**Mus musculus Ctcf, Transcriptional repressor CTCF**

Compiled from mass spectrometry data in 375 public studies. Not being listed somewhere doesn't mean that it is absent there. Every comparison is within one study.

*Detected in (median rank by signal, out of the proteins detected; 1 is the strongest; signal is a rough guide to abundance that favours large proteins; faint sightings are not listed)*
  bone marrow inflammatory monocytes [no. 540 of 6700 (1 study)]
  T cells [no. 620 of 6100 (3 studies, 220 to 1900)]
  bone marrow pro/pre-B cells [no. 550 of 4200 (1 study)]
  NSC-34 cells [no. 730 of 6300 (1 study)]
  preMegE bone marrow progenitors [no. 630 of 4200 (1 study)]
  MH22a cells [no. 810 of 6300 (1 study)]
  embryo head [no. 880 of 7400 (1 study)]
  CD4+ T cells [no. 850 of 6600 (8 studies, middle half 650 to 1000)]
  retinal progenitor cells [no. 740 of 4700 (1 study)]
  B cells [no. 850 of 6000 (3 studies, 500 to 1100)]
  mIMCD-3 cells [no. 810 of 4700 (1 study)]
  preCFU-E bone marrow progenitors [no. 800 of 4400 (1 study)]
  MutuDC cells [no. 1000 of 6400 (1 study)]
  colon epithelium (Mus musculus with Citrobacter rodentium) [no. 1000 of 6300 (1 study)]
  blood progenitor cells [no. 1200 of 8300 (1 study)]
  B16-F10 cells [no. 1200 of 7400 (1 study)]
  N9 microglia [no. 1100 of 6300 (1 study)]
  bone marrow neutrophils [no. 980 of 4000 (3 studies, 880 to 1700)]
  bone marrow stromal cells [no. 450 of 800 (1 study)]
  fetal liver HSPCs [no. 980 of 3800 (1 study)]
  spleen B cells [no. 1200 of 5900 (2 studies, 1000 to 1500)]
  bone marrow monocytes [no. 1100 of 4100 (1 study)]
  quadriceps muscle [no. 930 of 3100 (1 study)]
  lymph node T cells [no. 1400 of 7000 (1 study)]
  Hoxb8-FL cells [no. 890 of 2600 (1 study)]
  mesangial cells [no. 1000 of 3500 (1 study)]
  cortical neurons (Mus musculus with West Nile virus) [no. 1200 of 4800 (1 study)]
  naive CD8+ T cells [no. 1200 of 4700 (2 studies, 1200 to 1300)]
  glomerular endothelial cells [no. 1200 of 4000 (1 study)]
  GT1-7 cells [no. 1200 of 4200 (1 study)]
  lineage-negative bone marrow cells [no. 1200 of 4000 (1 study)]
  spinal cord stem cell cultures [no. 1300 of 4900 (1 study)]
  hematopoietic stem cells [no. 1300 of 5100 (2 studies, 730 to 2000)]
  intestinal crypts [no. 1200 of 4100 (1 study)]
  activated B cells [no. 1700 of 7800 (2 studies, 1200 to 2200)]
  splenic CD4+ T cells [no. 800 of 1700 (1 study)]
  cortical projection neurons [no. 740 of 1400 (1 study)]
  inhibitory forebrain neurons [no. 1200 of 3800 (1 study)]
  ML-1 cells [no. 1700 of 7000 (1 study)]
  naive CD4+ T cells [no. 1200 of 3800 (3 studies, 660 to 1600)]
  marginal zone B cells [no. 1400 of 4900 (1 study)]
  activated CD4+ T cells [no. 1400 of 4600 (2 studies, 1300 to 1500)]
  Th2 cells [no. 1700 of 7200 (2 studies, 1500 to 1900)]
  splenic marginal zone B cells [no. 1400 of 4900 (1 study)]
  AML cells [no. 1500 of 5600 (1 study)]
  KP-1 cells [no. 1200 of 3600 (1 study)]
  CGR8 cells [no. 1600 of 6000 (1 study)]
  granulosa cells [no. 1200 of 3200 (1 study)]
  embryonic stem cells [no. 1500 of 4900 (25 studies, middle half 1200 to 2400)]
  E0771 cells [no. 1600 of 6000 (1 study)]
  brain endothelial cells [no. 1500 of 4900 (4 studies, 900 to 4600)]
  blood basophils [no. 1300 of 3700 (1 study)]
  Ba/F3 cells [no. 1500 of 4900 (3 studies, 1500 to 1900)]
  lung adenocarcinoma cells [no. 1600 of 5500 (1 study)]
  tendon [no. 1300 of 3600 (1 study)]
  retina [no. 1500 of 4500 (10 studies, middle half 1300 to 2100)]
  mammary xenograft tumor (Homo sapiens with Mus musculus) [no. 2100 of 8100 (1 study)]
  liver endothelial cells [no. 1500 of 4100 (1 study)]
  cortical astrocytes [no. 1900 of 6500 (1 study)]
  J774A.1 cells [no. 1800 of 5900 (1 study)]
  thymus [no. 2100 of 7900 (2 studies, 1600 to 2700)]
  pluripotent stem cells [no. 2000 of 7000 (1 study)]
  bone marrow [no. 1800 of 5800 (2 studies, 980 to 2700)]
  pre-B cells [no. 1300 of 3000 (2 studies, 1100 to 1500)]
  mast cells [no. 2000 of 6600 (1 study)]
  Th17 cells [no. 1900 of 6000 (1 study)]
  peritoneal mast cells [no. 1700 of 4700 (1 study)]
  peritoneal exudate cells [no. 1700 of 4700 (1 study)]
  spleen [no. 2200 of 7800 (8 studies, middle half 1800 to 2400)]
  embryonic cerebral cortex [no. 1800 of 5300 (1 study)]
  lung tumor [no. 1700 of 4400 (1 study)]
  neural retina [no. 2000 of 6200 (2 studies, 1600 to 2400)]
  CLU177 cells [no. 1600 of 4100 (1 study)]
  natural killer cells [no. 1700 of 4600 (2 studies, 1500 to 1900)]
  CD8+ T cells [no. 2100 of 6600 (13 studies, middle half 1400 to 2600)]
  posterior presomitic mesoderm [no. 2200 of 7400 (1 study)]
  blood myeloid cells [no. 2000 of 6000 (1 study)]
  anterior presomitic mesoderm [no. 2200 of 7500 (1 study)]
  lung neutrophils [no. 1700 of 4000 (2 studies, 1100 to 2200)]
  somites [no. 2300 of 7500 (1 study)]
  fibroblasts [no. 2100 of 6400 (2 studies, 1600 to 2600)]
  Neuro-2a cells [no. 2200 of 6900 (3 studies, 1500 to 2900)]
  cancer-associated fibroblasts [no. 2000 of 5500 (1 study)]
  blastocyst [no. 1900 of 5100 (2 studies, 1700 to 2100)]
  LSK hematopoietic stem and progenitor cells [no. 1000 of 1500 (1 study)]
  pelvis [no. 2100 of 6100 (1 study)]
  cortical thymic epithelial cells [no. 1500 of 2900 (1 study)]
  T-cell blasts [no. 1800 of 4100 (1 study)]
  cytotoxic T cells [no. 2200 of 6600 (5 studies, 1600 to 2500)]
  immortalized bone marrow-derived macrophages [no. 1800 of 4300 (4 studies, 1200 to 2400)]
  gastruloids [no. 2000 of 5000 (1 study)]
  IMG microglial cells [no. 2400 of 7700 (2 studies, 1800 to 3100)]
  embryo [no. 2100 of 5700 (1 study)]
  forebrain [no. 2400 of 7600 (1 study)]
  spinal cord macrophages [no. 2600 of 8400 (1 study)]
  glomerulus [no. 1800 of 4200 (3 studies, 1400 to 2100)]
  hematopoietic progenitor cells [no. 2300 of 6600 (1 study)]
  liver-recruited macrophages [no. 2000 of 4600 (1 study)]
  bEnd.3 cells [no. 2200 of 5600 (1 study)]
  splenic red pulp macrophages [no. 2300 of 6400 (1 study)]
  Paneth cells (Mus musculus with Salmonella enterica) [no. 2000 of 4600 (1 study)]
  muscle stem cells [no. 2200 of 5900 (2 studies, 1800 to 2700)]
  cortical neurons [no. 2200 of 5500 (5 studies, 1300 to 2800)]
  induced regulatory T cells [no. 1800 of 3800 (1 study)]
  skeletal muscle [no. 2300 of 6100 (2 studies, 1300 to 3300)]
  forearm bone [no. 2400 of 6400 (1 study)]
  hepatoma cells [no. 2800 of 8600 (1 study)]
  femur [no. 2400 of 6200 (1 study)]
  colon epithelial cells [no. 2300 of 5800 (4 studies, 1300 to 3200)]
  neuroblastoma tumor [no. 2700 of 8200 (2 studies, 2100 to 3300)]
  thoracic aorta [no. 2700 of 7900 (1 study)]
  BMA3.1A7 cells [no. 2300 of 5500 (1 study)]
  NIH-3T3 cells [no. 2300 of 5700 (5 studies, 1900 to 4200)]
  bone marrow-derived macrophages [no. 2400 of 6200 (6 studies, 1200 to 4100)]
  head [no. 2300 of 5800 (1 study)]
  spinal cord neural stem cells [no. 2300 of 5400 (1 study)]
  pancreatic epithelial cells [no. 2300 of 5400 (1 study)]
  calvaria [no. 2100 of 4600 (1 study)]
  intestinal organoids [no. 2100 of 4600 (3 studies, 1200 to 3600)]
  Hoxb8 progenitor cells [no. 2200 of 4800 (1 study)]
  intestinal epithelial cells [no. 2700 of 7300 (1 study)]
  alveolar type 2 cells [no. 1900 of 3700 (1 study)]
  C2C12 cells [no. 2700 of 7200 (1 study)]
  liver sinusoidal endothelial cells [no. 2600 of 6500 (1 study)]
  cortical GFP-negative cells [no. 2200 of 4700 (1 study)]
  glomeruli [no. 3200 of 9700 (1 study)]
  LLC cells [no. 2400 of 5500 (1 study)]
  primary myoblasts [no. 2300 of 5000 (2 studies, 1200 to 3400)]
  γδT17 cells [no. 2500 of 6100 (1 study)]
  microglia [no. 2600 of 6100 (8 studies, middle half 1900 to 3600)]
  colon (Mus musculus with Citrobacter rodentium) [no. 2300 of 4700 (1 study)]
  bone marrow-derived dendritic cells [no. 1900 of 3200 (1 study)]
  Paneth cells [no. 2300 of 4600 (1 study)]
  gastric epithelial cells [no. 2200 of 4400 (1 study)]
  neural stem cells [no. 2100 of 4000 (3 studies, 1900 to 3700)]
  KPK cells [no. 2000 of 3700 (1 study)]
  forebrain excitatory neurons [no. 2300 of 4700 (1 study)]
  pancreatic cancer organoids [no. 2400 of 5100 (1 study)]
  synovial fluid cells [no. 1900 of 3100 (1 study)]
  preosteoclasts [no. 2600 of 5600 (1 study)]
  RAW264.7 cells [no. 2600 of 5500 (2 studies, 2400 to 2800)]
  cerebellum [no. 2800 of 6300 (6 studies, 560 to 4400)]
  embryonic fibroblasts [no. 2800 of 6500 (16 studies, middle half 2300 to 4300)]
  small cell lung cancer cells [no. 2700 of 5700 (1 study)]
  AML12 cells [no. 2800 of 5800 (2 studies, 2600 to 3100)]
  muscle [no. 2200 of 3500 (1 study)]
  cecum [no. 2500 of 4200 (1 study)]
  osteoclasts [no. 2300 of 3400 (1 study)]
  dentate gyrus granule cell layer [no. 2400 of 3700 (1 study)]
  olfactory bulb [no. 2800 of 5200 (2 studies, 2000 to 3700)]
  testis [no. 3700 of 8900 (2 studies, 3200 to 4300)]
  podocytes [no. 3000 of 5500 (2 studies, 1400 to 4500)]
  activated splenocytes [no. 2900 of 5000 (1 study)]
  Hoxb8-derived macrophages [no. 2900 of 5100 (2 studies, 2500 to 3300)]
  LM3 cells [no. 3100 of 5800 (1 study)]
  peritoneal macrophages [no. 3400 of 6800 (1 study)]
  neocortex [no. 2900 of 5100 (1 study)]
  spermatocytes [no. 3400 of 7000 (1 study)]
  cardiac outflow tract [no. 3300 of 6200 (1 study)]
  colon [no. 3900 of 8800 (3 studies, 2700 to 5200)]
  heart [no. 2700 of 4100 (7 studies, 1800 to 4000)]
  lung [no. 3300 of 6200 (10 studies, middle half 2000 to 3600)]
  primary neurons [no. 4000 of 9200 (1 study)]
  Pfa1 cells [no. 2700 of 4100 (1 study)]
  MIN6 cells [no. 3200 of 5600 (2 studies, 1800 to 4600)]
  kidney [no. 3500 of 6700 (10 studies, middle half 3000 to 4400)]
  liver [no. 3500 of 6500 (20 studies, middle half 2900 to 4400)]
  BV-2 cells [no. 3400 of 6200 (3 studies, 2900 to 4400)]
  hepatocytes [no. 3700 of 7100 (2 studies, 3500 to 3900)]
  MEF cells [no. 3100 of 5100 (1 study)]
  pancreatic islets [no. 3700 of 7200 (4 studies, 2000 to 4800)]
  ovary [no. 3700 of 6900 (2 studies, 2600 to 4700)]
  pancreatic cancer cells [no. 3800 of 7100 (1 study)]
  ileum [no. 3500 of 6100 (1 study)]
  B16 cells [no. 3400 of 5600 (1 study)]
  astrocytes [no. 3600 of 6100 (1 study)]
  small intestine [no. 3900 of 6900 (1 study)]
  diaphragm [no. 3700 of 6100 (1 study)]
  stomach [no. 4200 of 8000 (2 studies, 4100 to 4400)]
  hypothalamus [no. 3700 of 6000 (1 study)]
  right ventricle [no. 3400 of 5100 (1 study)]
  right atrium [no. 3600 of 5500 (1 study)]
  cerebral cortex [no. 4100 of 7000 (4 studies, 1200 to 5700)]
  distal colon [no. 3800 of 6000 (1 study)]
  spermatogonia [no. 4300 of 7300 (1 study)]
  cardiomyocytes [no. 3800 of 5800 (2 studies, 3800 to 3900)]
  proximal colon [no. 3900 of 5900 (1 study)]
  brown adipose tissue [no. 4000 of 6300 (2 studies, 2800 to 5300)]
  prefrontal cortex [no. 4100 of 6200 (1 study)]
  kidney glomerulus [no. 4900 of 8800 (1 study)]
  brain [no. 4500 of 7300 (8 studies, middle half 4000 to 4600)]
  hippocampus [no. 4500 of 7300 (7 studies, 2400 to 5100)]
  round spermatids [no. 4500 of 7000 (1 study)]
  lung fibroblasts [no. 4600 of 7100 (1 study)]
  hippocampal neurons [no. 4800 of 8000 (1 study)]
  pancreas [no. 4700 of 7400 (2 studies, 4500 to 4900)]
  intestine [no. 4900 of 7600 (3 studies, 1300 to 5000)]
  striatum [no. 5100 of 7700 (2 studies, 4500 to 5800)]
  thalamus [no. 5500 of 8800 (1 study)]
  gonadal white adipocytes [no. 5200 of 7600 (1 study)]
  subcutaneous adipose tissue [no. 5500 of 8700 (1 study)]
  visceral adipose tissue [no. 5600 of 8700 (1 study)]

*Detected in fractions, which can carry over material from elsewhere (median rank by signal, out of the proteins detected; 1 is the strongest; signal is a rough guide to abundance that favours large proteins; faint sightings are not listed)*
  induced regulatory T cells, cell surface [no. 200 of 2400 (1 study)]
  embryonic stem cells, nucleus [no. 350 of 4200 (3 studies, 250 to 570)]
  embryonic fibroblasts, chromatin gradient fraction 2 [no. 290 of 1900 (1 study)]
  C2C12 cells, nucleus [no. 560 of 5800 (1 study)]
  embryonic stem cells, chromatin [no. 430 of 3400 (6 studies, 210 to 770)]
  early differentiated embryonic stem cells, chromatin [no. 490 of 4200 (1 study)]
  pluripotent stem cells, chromatin [no. 580 of 5600 (1 study)]
  embryonic fibroblasts, chromatin gradient fraction 3 [no. 240 of 990 (1 study)]
  liver, pericentric heterochromatin [no. 370 of 2100 (1 study)]
  epiblast stem cells, chromatin [no. 560 of 4000 (1 study)]
  embryonic stem cells, nuclear extract [no. 590 of 3800 (1 study)]
  embryonic fibroblasts, chromatin gradient fraction 4 [no. 420 of 1900 (1 study)]
  forebrain excitatory neurons, nucleus [no. 470 of 2100 (1 study)]
  brain, pericentric heterochromatin [no. 620 of 2800 (1 study)]
  embryonic stem cells, mitotic chromosomes [no. 840 of 3100 (1 study)]
  retina outer nuclear layer, outer nuclear layer [no. 850 of 3200 (1 study)]

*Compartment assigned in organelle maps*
  nucleus, including nuclear pore complex [cortical neurons]
  nuclear pore complex/nuclear [primary neurons]
  nucleus [kidney]
  nuclear chromatin [E14TG2a cells]
  chromatin [E14TG2a cells]

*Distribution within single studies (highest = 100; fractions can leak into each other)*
  blastocyst 100, 8-cell embryo 38, morula 25, 4-cell embryo 22
  liver pericentric heterochromatin 100, brain pericentric heterochromatin 32, liver nucleus 3, brain nucleus 2
  microglia 100, BV-2 cells 7, cultured microglia 2
  cerebellum 100, hippocampus 46, cerebral cortex 30
  fractions of neural stem cells: nucleus 100, whole 10, cytosol 4
  cerebellum 100, olfactory bulb 49, septum 33, tectum 33, down to striatum 30

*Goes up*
  blastocyst vs full-grown oocyte — blastocysts from C57BL/6J female x PWK/PhJ male mice, cultured in vitro from 8-cell embryos vs full-grown oocytes of C57BL/6J female mice — quantified only in Blastocyst (n=2)
  CYLD-deficient vs wild-type, day 4 of reprogramming — mouse embryonic fibroblasts and early iPSC colonies during reprogramming with Yamanaka factors — 1.6x (n=3)
  LPS (6 h) vs untreated, in MARCKS knockout cells — immortalized mouse macrophages with CRISPR MARCKS knockout — 3.8x (n=3)
  LPS (24 h) vs untreated, in MARCKS knockout cells — immortalized mouse macrophages with CRISPR MARCKS knockout — 3.8x (n=3)
  hepatocyte-specific HyD-LIR-Venus expression (Alb-Cre) vs HyD-LIR flox/flox control without Cre — livers of 5-week-old HyD-LIR flox/flox mice — 1.9x

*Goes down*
  activated vs naive — primary B cells from mouse lymph nodes — 2x (n=3)
  LPS and IL-4 (24 h) vs naive — CD19+ B cells sorted from lymph nodes of adult C57BL/6 mice — 1.5x (n=3)
  anti-CD40 (40 h) vs naive — B cells purified from lymph nodes of adult C57BL/6 mice — 1.5x (n=3)
  anti-IgM (40 h) vs naive — B cells purified from lymph nodes of adult C57BL/6 mice — 2.5x (n=3)
  anti-IgM + anti-CD40 (40 h) vs naive — B cells purified from lymph nodes of adult C57BL/6 mice — 2.6x (n=3)
  anti-IgM + anti-CD40 + IL-4 (40 h) vs naive — B cells purified from lymph nodes of adult C57BL/6 mice — 2.2x (n=3)
  leukemia with heterozygous mutant IL7R vs control pro/pre-B cells — sorted CD45-intermediate B220-intermediate IgM-negative pro- and pre-B cell precursors from bone marrow of mice — 1.5x (n=3)
  4 weeks vs 1 week of age — brain of C57BL/6J mice — 1.8x (n=9)
  CD3/CD28 stimulation for 48 h vs not stimulated, Foxk1 knockout — CD8+ T cells from wild-type mice — 1.6x (n=4)
  epiblast-like stem cells (72 h) vs 2iL ground state — mouse E14Tg2a embryonic stem cells — 1.5x (n=3)
  cardiac-specific Cox10 knockout vs wild type — heart of young mice — 1.4x (n=5)
  day 4 neutrophils vs day 0 progenitors, control cells — neutrophils differentiated from mouse Hoxb8 cells for 4 days vs mouse Hoxb8 cell-derived progenitors, before differentiation — 1.8x (n=3)
  differentiated enterocyte-like state (Wnt inhibition with IWP-2) vs crypt-like state (Wnt stimulation with CHIR99021) — mini-gut organoids grown from mouse Lgr5+ intestinal stem cells in Matrigel — 1.6x (n=3)
  differentiated (Wnt inhibition, IWP-2) vs crypt-like (Wnt stimulation, CHIR99021) — mini-gut organoids grown in Matrigel from mouse Lgr5+ intestinal stem cells — 1.6x (n=3)
  4 weeks vs 1 week of age — kidney of C57BL/6J mice — 1.9x (n=10)
  32 °C vs 37 °C, both in 350 mOsm/l medium — quiescent primary lung fibroblasts from mice, grown to confluence in culture — 1.5x (n=2)
  day 21 vs day 7 of osteogenic differentiation — matrix vesicles isolated from extracellular matrix of MC3T3-E1 mouse osteoblast cultures — 1.6x (n=3)
  24 h activation with anti-CD3/CD28 vs resting, young mice — naive CD4+ T cells purified from spleens of mice — 1.6x (n=3)
  valinomycin with oleic acid vs valinomycin alone — mouse NIH-3T3 fibroblasts — 5.2x (n=3)
  postnatal day 10 vs day 5 — oocytes isolated from mouse ovaries — quantified only in P5 (n=6)
  beta-cell Vps41 knockout vs floxed control — pancreatic islets of female mice — 2x (n=3)
  24 h 2D culture of primary hepatocytes vs whole liver — primary hepatocytes isolated from liver of adult male C57BL/6NTac mice and 2D-cultured vs liver of adult male C57BL/6NTac mice — 3.5x (n=8)
  IFN-γ and LPS (24 h) vs untreated — mouse RAW264.7 macrophage cell line — 2.1x (n=3, technical repeats)
  AdipoR1 knockout vs wild type — neural retina of mice — 2x (n=6)

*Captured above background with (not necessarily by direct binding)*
  Klf2 pull-down vs control pull-down — nuclear extracts of mouse embryonic stem cells incubated with beads — 5.2x (n=2, technical repeats)
  CBX7 reader-BASU pull-down vs nuclear BASU alone — streptavidin pull-downs of nuclear lysates from mouse embryonic stem cells expressing BASU-tagged constructs — 2.1x (n=4)
  wild-type Morc3-3xFLAG rescue pull-down vs untagged control pull-down — anti-FLAG pull-downs from crosslinked chromatin of mouse embryonic stem cells — quantified only in Morc3 wt rescue (n=3)
  TET1 pull-down from wild-type cells vs Tet1 knockout cells — anti-TET1 ChIP-MS pull-downs from mouse embryonic stem cells grown in serum plus LIF — 2.5x (n=3)
  KLF5 antibody pull-down vs IgG control — anti-KLF5 and control IgG immunoprecipitations from mouse E14 embryonic stem cells — quantified only in ESC KLF5 (n=3)
  altSFPQ pull-down vs empty vector — co-immunoprecipitations from mouse N2A cells expressing HA-tagged human SFPQ variants or empty vector — 2.1x (n=4)
  POLE3-TurboID pull-down vs control — streptavidin pull-downs of biotinylated proteins from S-phase synchronized mouse NIH3T3 cells — quantified only in POLE3 (n=2)
  POLE4-TurboID pull-down vs control — streptavidin pull-downs of biotinylated proteins from S-phase synchronized mouse NIH3T3 cells — quantified only in POLE4 (n=2)
  Biotin-pd7SK pull-down vs scrambled Biotin-scr control — streptavidin pull-downs with biotinylated RNA oligonucleotides from lysate of mouse NSC-34 cells — quantified only in 7SK pull-down (n=3)
  FLAG-Trnp1 pull-down vs untagged Trnp1 control — anti-FLAG pull-downs from nuclear extracts of mouse P19 cells expressing Trnp1 — 3.3x (n=3)
  KLF5 antibody pull-down vs IgG control — anti-KLF5 and control IgG immunoprecipitations from mouse trophoblast stem cells — quantified only in TSC KLF5 (n=3)

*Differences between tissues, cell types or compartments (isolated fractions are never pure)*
  pericentric heterochromatin vs whole nuclei, brain — Mus musculus brain — 17x higher (n=3)
  brain capillary fraction vs whole brain lysate — Mus musculus — 3.3x higher (n=4)
  isolated brain endothelial cells vs full brain tissue — Mus musculus — 23x higher (n=4)
  cerebellum vs frontal cortex — Mus musculus — 3.1x higher (n=8)
  kidney vs liver, ZT10 — Mus musculus nuclear extract — 1.6x higher (n=3)
  pericentric heterochromatin vs whole nuclei, liver — Mus musculus liver — 19x higher (n=3)
  nucleus vs whole cell input — mouse neural stem cells — 9.7x higher (n=4)
  nucleus vs cytosol — mouse neural stem cells — 24x higher (n=4)
  outer nuclear layer vs photoreceptor segments, in control mice — Mus musculus — 16x higher (n=6)
  TIS vs parental cell lysate — Mus musculus T-cell blasts — 140x lower (n=3)
  exosomes vs parental cell lysate — Mus musculus T-cell blasts — 25x lower (n=3)
  TIS vs parental cell lysate — Mus musculus T-cell blasts — 17x lower (n=3)
  exosomes vs parental cell lysate — Mus musculus T-cell blasts — 16x lower (n=3)
  tendon vs central muscle — soleus muscle of mice, dissected into parts — quantified only in tendon (n=4)
  tendon vs muscle-tendon junction — soleus muscle of mice, dissected into parts — 4.2x higher (n=4)